Title: Proteome of in vitro reconstituted COPI vesicles from mouse cells (rows 1–280 of 560)

COPI-coated vesicles form at the Golgi and mediate retrograde transport of proteins within the Golgi and back to the endoplasmic reticulum. They were generated in vitro from mouse cell membranes using coatomer and the small GTPase Arf, purified, and their protein content was measured by mass spectrometry.

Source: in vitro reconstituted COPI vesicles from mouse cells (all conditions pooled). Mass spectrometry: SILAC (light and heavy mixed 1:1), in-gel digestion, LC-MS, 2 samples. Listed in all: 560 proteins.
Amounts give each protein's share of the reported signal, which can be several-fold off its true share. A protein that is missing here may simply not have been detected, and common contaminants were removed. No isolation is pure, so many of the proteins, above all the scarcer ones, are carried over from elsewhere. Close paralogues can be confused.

Atp1a1 Sodium/potassium-transporting ATPase subunit alpha-1; 3.8%
Glg1 Golgi apparatus protein 1; 3.7%
Igf2r Cation-independent mannose-6-phosphate receptor; 3.3%
Myof Myoferlin; 3.3%
Anpep Aminopeptidase N; 3%
Lrp1 Prolow-density lipoprotein receptor-related protein 1; 2.3%
Man2a1 Alpha-mannosidase 2; 2.1%
Actb/Actg1 Actin, cytoplasmic 1; 2%
Tfrc Transferrin receptor protein 1; 1.7%
Copa Coatomer subunit alpha; 1.7%
Msn Moesin; 1.7%
Itgb2 Integrin beta-2; 1.6%
Rtn4 Reticulon-4; 1.6%
Itgam Integrin alpha-M; 1.6%
Ptprc Receptor-type tyrosine-protein phosphatase C; 1.5%
M6pr Cation-dependent mannose-6-phosphate receptor; 1.5%
Ncl Nucleolin; 1.5%
Slc3a2 Amino acid transporter heavy chain SLC3A2; 1.4%
Golgb1 Golgin B1; 1.3%
Tm9sf4 Transmembrane 9 superfamily member 4; 1.3%
Anxa2 Annexin A2; 1.3%
Cd36 Platelet glycoprotein 4; 1.1%
B4galnt1 Beta-1,4 N-acetylgalactosaminyltransferase 1; 1.1%
Tm9sf3 Transmembrane 9 superfamily member 3; 1.1%
Ahnak AHNAK nucleoprotein; 0.99%
Hspa5 Endoplasmic reticulum chaperone BiP; 0.98%
Galnt7 N-acetylgalactosaminyltransferase 7; 0.97%
Uba52/Rps27a/Ubb Ubiquitin-ribosomal protein eL40 fusion protein; 0.95%
Tm9sf2 Transmembrane 9 superfamily member 2; 0.83%
Atp6v0a1 V-type proton ATPase 116 kDa subunit a 1; 0.78%
Gnai2 Guanine nucleotide-binding protein G(i) subunit alpha-2; 0.77%
Nucb1 Nucleobindin-1; 0.76%
Lnpep Leucyl-cystinyl aminopeptidase; 0.75%
Copb1 Coatomer subunit beta; 0.74%
Rab1a Ras-related protein Rab-1A; 0.72%
Copg1 Coatomer subunit gamma-1; 0.64%
Copb2 Coatomer subunit beta'; 0.6%
Lman2 Vesicular integral-membrane protein VIP36; 0.58%
Itgb1 Integrin beta-1; 0.57%
Clec10a C-type lectin domain family 10 member A; 0.56%
Atp2b1 Plasma membrane calcium-transporting ATPase 1; 0.55%
Man1a1 Mannosyl-oligosaccharide 1,2-alpha-mannosidase IA; 0.52%
Smpdl3b Acid sphingomyelinase-like phosphodiesterase 3b; 0.51%
Emb Embigin; 0.49%
Alcam CD166 antigen; 0.46%
Plxnb2 Plexin-B2; 0.46%
Dock10 Dedicator of cytokinesis protein 10; 0.45%
Dnajc13 DnaJ heat shock protein family (Hsp40) member C13; 0.44%
Slco4a1 Solute carrier organic anion transporter family member 4A1; 0.42%
Scamp3 Secretory carrier-associated membrane protein 3; 0.42%
Sirpa Tyrosine-protein phosphatase non-receptor type substrate 1; 0.41%
Atp1b3 Sodium/potassium-transporting ATPase subunit beta-3; 0.41%
Rab7a Ras-related protein Rab-7a; 0.41%
Tmed9 Transmembrane emp24 domain-containing protein 9; 0.41%
Ap2b1 AP-2 complex subunit beta; 0.37%
Cyfip1 Cytoplasmic FMR1-interacting protein 1; 0.37%
Galnt2 Polypeptide N-acetylgalactosaminyltransferase 2; 0.36%
Nagpa N-acetylglucosamine-1-phosphodiester alpha-N-acetylglucosaminidase; 0.35%
Tmed10 Transmembrane emp24 domain-containing protein 10; 0.35%
Bsg Basigin; 0.34%
Rab11b/Rab11a Ras-related protein Rab-11B; 0.34%
Scamp2 Secretory carrier-associated membrane protein 2; 0.33%
Qsox2 Sulfhydryl oxidase 2; 0.32%
Golm1 Golgi membrane protein 1; 0.32%
Rab6b/Rab6a Ras-related protein Rab-6B; 0.32%
Golga5 Golgin subfamily A member 5; 0.31%
Tln1 Talin-1; 0.3%
Myo1c Unconventional myosin-Ic; 0.3%
Ckm Creatine kinase M-type; 0.3%
Slc1a5 Neutral amino acid transporter B(0); 0.3%
Lman1 Protein ERGIC-53; 0.3%
Cybb NADPH oxidase 2; 0.29%
Por NADPH--cytochrome P450 reductase; 0.29%
Tmed7 Transmembrane emp24 domain-containing protein 7; 0.29%
Gnb1 Guanine nucleotide-binding protein G(I)/G(S)/G(T) subunit beta-1; 0.29%
Slc16a3 Monocarboxylate transporter 4; 0.28%
Cd14 Monocyte differentiation antigen CD14; 0.28%
Stx12 Syntaxin-12; 0.27%
Hsp90b1 Endoplasmin; 0.27%
Pkm Pyruvate kinase PKM; 0.27%
H2-D1/H2-L H-2 class I histocompatibility antigen, D-B alpha chain; 0.27%
Yipf3 Protein YIPF3; 0.26%
Itga4 Integrin alpha-4; 0.26%
Nucb2 Nucleobindin-2; 0.26%
Man1c1 alpha-1,2-Mannosidase; 0.26%
Fv4 Retrovirus-related Env polyprotein from Fv-4 locus; 0.25%
Slc6a6 Sodium- and chloride-dependent taurine transporter; 0.24%
Basp1 Brain acid soluble protein 1; 0.24%
Golim4 Golgi integral membrane protein 4; 0.24%
Erp44 Endoplasmic reticulum resident protein 44; 0.23%
Rab14 Ras-related protein Rab-14; 0.23%
Atp7a Copper-transporting ATPase 1; 0.23%
Stx7 Syntaxin-7; 0.23%
Cux1 Protein CASP; 0.23%
Myo1g Unconventional myosin-Ig; 0.21%
Rtn3 Reticulon-3; 0.21%
Ap2a1 AP-2 complex subunit alpha-1; 0.21%
Rab5c Ras-related protein Rab-5C; 0.2%
Slc12a7 Solute carrier family 12 member 7; 0.2%
Raf1 RAF proto-oncogene serine/threonine-protein kinase; 0.2%
Cd44 CD44 antigen; 0.2%
Tmem87a Transmembrane protein 87A; 0.2%
Ap1g1 AP-1 complex subunit gamma-1; 0.2%
Cpd Carboxypeptidase D; 0.2%
C5ar1 C5a anaphylatoxin chemotactic receptor 1; 0.2%
Icam1 Intercellular adhesion molecule 1; 0.2%
Atp6v0d1 V-type proton ATPase subunit d 1; 0.19%
Trpv2 Transient receptor potential cation channel subfamily V member 2; 0.19%
H2-Ab1 H-2 class II histocompatibility antigen, A beta chain; 0.19%
Slc12a4 Solute carrier family 12 member 4; 0.19%
Itga5 Integrin alpha-5; 0.19%
Gpnmb Transmembrane glycoprotein NMB; 0.18%
Rpl4 Large ribosomal subunit protein uL4; 0.18%
Man1a2 Mannosyl-oligosaccharide 1,2-alpha-mannosidase IB; 0.18%
Rac1/Rac3 Ras-related C3 botulinum toxin substrate 1; 0.17%
Mgat2 Alpha-1,6-mannosyl-glycoprotein 2-beta-N-acetylglucosaminyltransferase; 0.17%
Tmem165 Putative divalent cation/proton antiporter TMEM165; 0.16%
Pdia3 Protein disulfide-isomerase A3; 0.16%
Tcirg1 V-type proton ATPase subunit a; 0.16%
Steap3 Metalloreductase STEAP3; 0.15%
Cd74 H-2 class II histocompatibility antigen gamma chain; 0.15%
Kiaa2013 Uncharacterized protein KIAA2013; 0.15%
Osbpl8 Oxysterol-binding protein-related protein 8; 0.15%
Atp6v0a2 V-type proton ATPase 116 kDa subunit a 2; 0.15%
Arcn1 Coatomer subunit delta; 0.15%
Ldlr Low-density lipoprotein receptor; 0.15%
Slc35b2 Adenosine 3'-phospho 5'-phosphosulfate transporter 1; 0.14%
Rap1a Ras-related protein Rap-1A; 0.14%
Lyn Tyrosine-protein kinase Lyn; 0.14%
Sorl1 Sortilin-related receptor; 0.14%
Adgre1 Adhesion G protein-coupled receptor E1; 0.14%
H4c1 Histone H4; 0.14%
Abcb1b/Abcb1a ATP-dependent translocase ABCB1; 0.14%
Slc2a1 Solute carrier family 2, facilitated glucose transporter member 1; 0.13%
Hs2st1 Heparan sulfate 2-O-sulfotransferase 1; 0.13%
Tmed2 Transmembrane emp24 domain-containing protein 2; 0.13%
Afdn Afadin; 0.13%
Gpr107 Protein GPR107; 0.13%
Hsp90ab1 Heat shock protein HSP 90-beta; 0.13%
Gnb2 Guanine nucleotide-binding protein G(I)/G(S)/G(T) subunit beta-2; 0.13%
Fermt3 Fermitin family homolog 3; 0.13%
Hspa8 Heat shock cognate 71 kDa protein; 0.12%
Eno1 Alpha-enolase; 0.12%
Ap2a2 AP-2 complex subunit alpha-2; 0.12%
Man1b1 Endoplasmic reticulum mannosyl-oligosaccharide 1,2-alpha-mannosidase; 0.12%
Myadm Myeloid-associated differentiation marker; 0.12%
Vamp3/Vamp2 Vesicle-associated membrane protein 3; 0.12%
Tm9sf1 Transmembrane 9 superfamily member 1; 0.12%
Rpn1 Dolichyl-diphosphooligosaccharide--protein glycosyltransferase subunit 1; 0.12%
Rab2a Ras-related protein Rab-2A; 0.12%
Mgat5 Alpha-1,6-mannosylglycoprotein 6-beta-N-acetylglucosaminyltransferase A; 0.11%
Msr1 Macrophage scavenger receptor types I and II; 0.11%
Iqgap1 Ras GTPase-activating-like protein IQGAP1; 0.11%
Atp1a3 Sodium/potassium-transporting ATPase subunit alpha-3; 0.11%
Cd9 CD9 antigen; 0.11%
Gapdh Glyceraldehyde-3-phosphate dehydrogenase; 0.11%
Fam3c Protein FAM3C; 0.11%
Lgals3 Galectin-3; 0.11%
Rab1b Ras-related protein Rab-1B; 0.11%
Rpl12 Large ribosomal subunit protein uL11; 0.11%
H2-K1 H-2 class I histocompatibility antigen, K-B alpha chain; 0.1%
Tuba1b/Tuba1c/Tuba1a/… Tubulin alpha-1B chain; 0.1%
Fcer1g High affinity immunoglobulin epsilon receptor subunit gamma; 0.1%
Ap1b1 AP-1 complex subunit beta-1; 0.1%
Ncstn Nicastrin; 0.1%
Cope Coatomer subunit epsilon; 0.1%
Lss Lanosterol synthase; 0.1%
Ctsd Cathepsin D; 0.1%
Ptpra Receptor-type tyrosine-protein phosphatase alpha; 0.1%
Pabpc1 Polyadenylate-binding protein 1; 0.1%
Canx Calnexin; 0.1%
Rab10 Ras-related protein Rab-10; 0.098%
Rps4x Small ribosomal subunit protein eS4; 0.097%
Abcc1 Multidrug resistance-associated protein 1; 0.095%
Atp2c1 Calcium-transporting ATPase type 2C member 1; 0.094%
Tmed4 Transmembrane emp24 domain-containing protein 4; 0.094%
Plxna1 Plexin-A1; 0.093%
Nckap1l Nck-associated protein 1-like; 0.092%
Slc16a1 Monocarboxylate transporter 1; 0.092%
Gpr108 Protein GPR108; 0.091%
Lamp2 Lysosome-associated membrane glycoprotein 2; 0.091%
Lilrb4a Leukocyte immunoglobulin-like receptor subfamily B member 4A; 0.089%
Clint1 Clathrin interactor 1; 0.089%
Rplp0 Large ribosomal subunit protein uL10; 0.088%
Vapa Vesicle-associated membrane protein-associated protein A; 0.088%
Atp9b Probable phospholipid-transporting ATPase IIB; 0.088%
Atp2a2 Sarcoplasmic/endoplasmic reticulum calcium ATPase 2; 0.087%
Mgat1 Alpha-1,3-mannosyl-glycoprotein 2-beta-N-acetylglucosaminyltransferase; 0.085%
Psap Prosaposin; 0.085%
Cd47 Leukocyte surface antigen CD47; 0.084%
Slc38a2 Sodium-coupled neutral amino acid symporter 2; 0.084%
Gnai3 Guanine nucleotide-binding protein G(i) subunit alpha-3; 0.084%
Ap1m1 AP-1 complex subunit mu-1; 0.083%
Gosr1 Golgi SNAP receptor complex member 1; 0.082%
Sypl1 Synaptophysin-like protein 1; 0.079%
Slc9a6 Sodium/hydrogen exchanger 6; 0.079%
Ybx1/Ybx3 Y-box-binding protein 1; 0.078%
Colec12 Collectin-12; 0.078%
Zdhhc13 Palmitoyltransferase ZDHHC13; 0.078%
Vcp Transitional endoplasmic reticulum ATPase; 0.077%
Rer1 Protein RER1; 0.076%
Atp5f1b ATP synthase F(1) complex catalytic subunit beta, mitochondrial; 0.075%
Sec22b Vesicle-trafficking protein SEC22b; 0.075%
Man2a2 Alpha-mannosidase 2x; 0.074%
Nptn Neuroplastin; 0.074%
St3gal1 CMP-N-acetylneuraminate-beta-galactosamide-alpha-2,3-sialyltransferase 1; 0.074%
Plp2 Proteolipid protein 2; 0.074%
Atp5f1a ATP synthase F(1) complex subunit alpha, mitochondrial; 0.073%
Slc7a5 Large neutral amino acids transporter small subunit 1; 0.072%
Galnt6 Polypeptide N-acetylgalactosaminyltransferase 6; 0.07%
Gna13 Guanine nucleotide-binding protein subunit alpha-13; 0.069%
Atl2 Atlastin-2; 0.069%
Pdia6 Protein disulfide-isomerase A6; 0.068%
H2ac12/H2aj/H2ac20 Histone H2A type 1-H; 0.068%
Rtn1 Reticulon-1; 0.067%
Prdx1 Peroxiredoxin-1; 0.067%
Scamp1 Secretory carrier-associated membrane protein 1; 0.066%
Ctsb Cathepsin B; 0.066%
Entpd6 Ectonucleoside triphosphate diphosphohydrolase 6; 0.064%
Cd28 T-cell-specific surface glycoprotein CD28; 0.064%
Kct2 Keratinocyte-associated transmembrane protein 2; 0.064%
Fcgr3 Fc receptor, IgG, low affinity III; 0.063%
Rpl6 Large ribosomal subunit protein eL6; 0.063%
Ap2m1 AP-2 complex subunit mu; 0.063%
Glt8d1 Glycosyltransferase 8 domain-containing protein 1; 0.063%
Lcp1 Plastin-2; 0.063%
Pirb Paired immunoglobulin-like receptor B; 0.062%
Rpl3 Large ribosomal subunit protein uL3; 0.062%
Pi4k2a Phosphatidylinositol 4-kinase type 2-alpha; 0.062%
Epb41l2 Band 4.1-like protein 2; 0.061%
Slc30a5 Proton-coupled zinc antiporter SLC30A5; 0.061%
Ano6 Anoctamin-6; 0.061%
Yipf4 Protein YIPF4; 0.061%
Gnas Guanine nucleotide-binding protein G(s) subunit alpha isoforms short; 0.061%
Gnptab N-acetylglucosamine-1-phosphotransferase subunits alpha/beta; 0.061%
Ergic1 Endoplasmic reticulum-Golgi intermediate compartment protein 1; 0.061%
Rpn2 Dolichyl-diphosphooligosaccharide--protein glycosyltransferase subunit 2; 0.06%
Tpcn1 Two pore calcium channel protein 1; 0.06%
Acsl4 Long-chain-fatty-acid--CoA ligase 4; 0.059%
Rps13 Small ribosomal subunit protein uS15; 0.059%
Atl3 Atlastin-3; 0.058%
Hist1h2bp/H2bc12/H2bc4/… Histone H2B type 1-P; 0.058%
Rpl7 Large ribosomal subunit protein uL30; 0.058%
Itfg1 T-cell immunomodulatory protein; 0.058%
B4galt5 Beta-1,4-galactosyltransferase 5; 0.057%
Rpl7a Large ribosomal subunit protein eL8; 0.057%
Evi2b Protein EVI2B; 0.057%
Vamp4 Vesicle-associated membrane protein 4; 0.057%
Rpl30 Large ribosomal subunit protein eL30; 0.057%
Fam177a1 Protein FAM177A1; 0.056%
Itgav Integrin alpha-V; 0.056%
Rftn1 Raftlin; 0.055%
Golga2 Golgin subfamily A member 2; 0.055%
Rpl38 Large ribosomal subunit protein eL38; 0.055%
Spn Leukosialin; 0.054%
Surf4 Surfeit locus protein 4; 0.054%
Reep5 Receptor expression-enhancing protein; 0.054%
Itga6 Integrin alpha-6; 0.054%
Rab21 Ras-related protein Rab-21; 0.053%
Jup Junction plakoglobin; 0.053%
Cd68 Macrosialin; 0.053%
Taok3 Serine/threonine-protein kinase TAO3; 0.051%
Rpl10a Large ribosomal subunit protein uL1; 0.051%
Lrrc25 Leucine-rich repeat-containing protein 25; 0.051%
B4galt1 Beta-1,4-galactosyltransferase 1; 0.051%
Ergic3 Endoplasmic reticulum-Golgi intermediate compartment protein 3; 0.051%
Xylt2 Xylosyltransferase 2; 0.051%
Npm1 Nucleophosmin; 0.05%
Tubb5/Tubb4b/Tubb2b/… Tubulin beta-5 chain; 0.05%
Cyba Cytochrome b-245 light chain; 0.049%
Pigg Phosphatidylinositol glycan anchor biosynthesis, class G; 0.048%
Cd72 B-cell differentiation antigen CD72; 0.048%
Tmed5 Transmembrane emp24 domain-containing protein 5; 0.046%
Ergic2 Endoplasmic reticulum-Golgi intermediate compartment protein 2; 0.046%
Rpl14 Large ribosomal subunit protein eL14; 0.045%
Mgat4b Alpha-1,3-mannosyl-glycoprotein 4-beta-N-acetylglucosaminyltransferase B; 0.045%
Rpl27a Large ribosomal subunit protein uL15; 0.045%
Vps45 Vacuolar protein sorting-associated protein 45; 0.045%
Fcgr1 High affinity immunoglobulin gamma Fc receptor I; 0.045%
Cd48 CD48 antigen; 0.044%

Coatomer subunits (Copa, Copb1, Copb2, Copg1) are present together with Golgi-resident and cycling proteins such as Glg1, Man2a1, Man1a1, Golgb1, Lman2, Rab1a and the Tm9sf family. Leukocyte surface proteins including Ptprc (CD45), Itgam, Itgb2, Clec10a and Sirpa are prominent, which indicates that the donor membranes came from myeloid-type immune cells. Abundant plasma-membrane proteins such as Atp1a1 and Anpep rank near the top and may partly reflect carryover of donor membranes into the vesicle preparation.